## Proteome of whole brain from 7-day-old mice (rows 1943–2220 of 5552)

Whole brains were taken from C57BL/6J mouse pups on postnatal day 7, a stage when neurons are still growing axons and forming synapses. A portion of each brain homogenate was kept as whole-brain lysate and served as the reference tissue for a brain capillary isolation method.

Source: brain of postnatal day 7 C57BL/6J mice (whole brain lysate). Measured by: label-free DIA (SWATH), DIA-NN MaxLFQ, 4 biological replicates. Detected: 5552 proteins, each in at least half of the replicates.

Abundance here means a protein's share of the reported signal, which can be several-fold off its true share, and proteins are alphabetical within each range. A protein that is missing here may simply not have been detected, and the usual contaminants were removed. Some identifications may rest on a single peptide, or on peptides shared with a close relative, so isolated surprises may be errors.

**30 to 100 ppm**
* Aak1
* Abhd16a
* Abi1
* Acaca
* Acad8
* Acads
* Actr10
* Adgrl1
* Adpgk
* Aimp1
* Aip
* Ak5
* Alad
* Ap3m1
* Ap3m2/Ap3m1
* Arhgef2
* Armc1
* Armc6
* Arsb
* Asah1
* Atl2
* Atp8a2
* AW551984
* Bpnt2
* Btf3
* Bub3
* Cacnb1
* Cacnb4/Cacnb1
* Camsap3
* Cap2
* Capns1
* Cars1
* Cbx1
* Cc2d2b
* Ccar1
* Ccdc47
* Cd9
* Cdc42bpb
* Cdk5
* Chchd2
* Chmp1b2
* Chmp3
* Clcn6
* Cnn3
* Coa3
* Coasy
* Coil
* Col4a1
* Col6a2
* Copg1
* Cops7a
* Cpne3
* Cpne4
* Csnk1d/Csnk1e
* Csnk1g1
* Cul3
* Cyfip1
* Ddx19a
* Dgkg
* Dgkz
* Dhodh
* Dhrs13
* Dhrs4
* Dlg4/Dlg1/Dlg2
* Dnaja1
* Dnajc7
* Dnm2
* Doc2a
* Ecsit
* Efnb3
* Eipr1
* Elfn2
* Elp2
* Elp3
* Emc4
* Eml2
* Eml4
* Ensa
* Eps15l1
* Ermp1
* Ethe1
* Exoc3
* Exoc5
* Fads1
* Fam120c
* Fech
* Fundc2
* Gaa
* Gapvd1
* Gcn1
* Gfm1
* Glb1
* Gnal
* Gng5
* Gpaa1
* Gpr37l1
* Gria3
* Grn
* Gspt1
* Gtpbp1
* Gucy1a1
* Hap1
* Hdac6
* Hepacam
* Hid1
* Hint2
* Hsbp1
* Impdh2
* Iqsec1
* Iqsec2/Iqsec1
* Irgm1
* Itfg1
* Itgb6
* Itsn1
* Jpt1
* Kcnma1
* Lactb
* Lamtor5
* Lin7a
* Lingo1
* Lman1
* Lmtk3
* Lnpk
* Lss
* Mboat7
* Metap1
* Mgll
* Micos13
* Mien1
* Mrpl11
* Mrpl58
* Mrps28
* Mrps33
* Msh6
* Mt-Cyb
* Mthfd1l
* Mtmr9
* Mtnd1
* Mybbp1a
* Myl1/Myl3
* Nae1
* Nasp
* Nectin1
* Nf1
* Nit2
* Nrbp2
* Nrxn3
* Nt5dc2
* Nudt2
* Ogt
* Osbpl8
* Oxsr1
* Papss1
* Pcdh10
* Pcdh9
* Pck2
* Pcyt2
* Pdcd6ip
* Pde12
* Pdk1
* Pdk2
* Pepd
* Pex14
* Pigt
* Pitpna
* Pitpnc1
* Pitpnm1
* Plaa
* Plgrkt
* Plppr4
* Pmvk
* Podxl
* Pomgnt2
* Ppfia2
* Ppm1h
* Ppp1r1a
* Ppp2r5a
* Ppp2r5d
* Ppp6c
* Preb
* Prkca
* Prnp
* Prpf40a
* Prpf6
* Prrc1
* Psmd9
* Ptdss1
* Ptdss2
* Ptk2/Ptk2b
* Ptpn11
* Rab23
* Rab39b
* Rab5b
* Rab9a
* Rab9b
* Ralb
* Ralgapb
* Ranbp6/Ipo5
* Relch
* Rgma
* Rhog
* Rnmt
* Rnps1
* RO60
* Rpl22l1
* Rsl1d1
* Rsu1
* Rtl8b
* Rundc3a
* Rwdd1
* Sarnp
* Scamp3
* Scn2a
* Sec11c
* Sec31a
* Sec62
* Sel1l
* Selenot
* Sf3b2
* Sgpl1
* Slc12a2
* Slc25a23
* Slc6a9
* Slc7a1
* Smarca1/Smarca5
* Smarcc1/Smarcc2
* Smdt1
* Sms
* Snw1
* Sparc
* Srp14
* Srprb
* Strbp/Ilf3
* Strn
* Stt3b
* Stxbp6
* Supt16h
* Syn3
* Syt5
* Syvn1
* Tbc1d24
* Tbrg4
* Tcerg1
* Tfam
* Thrap3
* Thumpd1
* Timm17b
* Timm29
* Timm44
* Tmed4
* Tmem163
* Tpd52
* Tra2a
* Trappc6b
* Trim67
* Ttyh3
* Twf2
* Ube2d1/Ube2d2
* Ube2z
* Ube3a
* Uchl5
* Usp4/Usp15/Usp11
* Usp46/Usp12
* Usp7
* Vac14
* Vcan
* Vkorc1
* Vps51
* Vps52
* Vps53
* Wbp2
* Wdr48
* Wdr6
* Xpo7
* Ythdf3
* Zfr
* Zmpste24
* Zranb2